**MRPL9 – mitochondrial ribosomal protein L9 in Equus caballus**

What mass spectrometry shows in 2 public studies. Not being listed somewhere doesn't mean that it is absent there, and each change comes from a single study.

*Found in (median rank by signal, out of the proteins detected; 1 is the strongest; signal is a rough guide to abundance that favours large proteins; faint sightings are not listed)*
- right ventricle | no. 1700 of 4600 (1 study)
- left ventricle | no. 1500 of 3600 (2 studies, 1500 to 1600)
- left atrium | no. 1700 of 3800 (2 studies)
- right atrium | no. 1900 of 3900 (2 studies, 1700 to 2100)